GstE12 (Glutathione S transferase E12, isoform A), Drosophila melanogaster

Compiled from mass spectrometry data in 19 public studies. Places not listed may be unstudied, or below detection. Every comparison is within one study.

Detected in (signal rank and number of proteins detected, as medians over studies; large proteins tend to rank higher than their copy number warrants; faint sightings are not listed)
prepupa [rank 240 of 6900 (1 study)]
head [rank 270 of 5300 (3 studies, 250 to 350)]
larva [rank 310 of 5100 (2 studies, 280 to 330)]
whole body [rank 400 of 4300 (2 studies, 300 to 500)]
S2R+ cells [rank 490 of 4200 (1 study)]
testis [rank 620 of 5700 (1 study)]
flight muscle [rank 400 of 2200 (1 study)]
midgut [rank 380 of 1400 (3 studies, 350 to 470)]
S2 cells (Drosophila melanogaster with Cricket paralysis virus) [rank 450 of 1400 (1 study)]
S2 cells [rank 460 of 1400 (1 study)]
embryo [rank 540 of 1600 (1 study)]
trachea [rank 460 of 700 (1 study)]

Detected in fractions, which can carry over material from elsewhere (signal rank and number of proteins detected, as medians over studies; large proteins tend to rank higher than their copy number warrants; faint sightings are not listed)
brain, mitochondria [rank 380 of 2000 (1 study)]
L2-4 cells, cytoplasm [rank 890 of 3300 (1 study)]

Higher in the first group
P. entomophila infection (16 h) vs uninfected [dissected guts of adult male Drosophila melanogaster]: 2× (n=5)
P. entomophila infection (16 h) vs uninfected [dissected guts of adult female Drosophila melanogaster]: 1.6× (n=5)

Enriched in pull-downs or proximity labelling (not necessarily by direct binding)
cytosolic V5-TurboID vs lacZ without TurboID [NeutrAvidin pull-downs of biotinylated proteins from fat body of Drosophila melanogaster larvae 6 h after wing imaginal disc ablation]: 12× (n=3)
Golgi Mgat2-TurboID vs lacZ without TurboID [NeutrAvidin pull-downs of biotinylated proteins from fat body of non-ablated Drosophila melanogaster larvae, sampled at the 0 h time point]: quantified only in Golgi Mgat2-TurboID (n=3)
cytosolic V5-TurboID vs lacZ without TurboID [NeutrAvidin pull-downs of biotinylated proteins from fat body of non-ablated Drosophila melanogaster larvae, sampled at the 0 h time point]: quantified only in cytosolic V5-TurboID (n=3)
anti-BRP immunoprecipitation vs IgG control [immunoprecipitates from synaptosome preparations of adult Drosophila melanogaster heads]: 6.7× (n=4)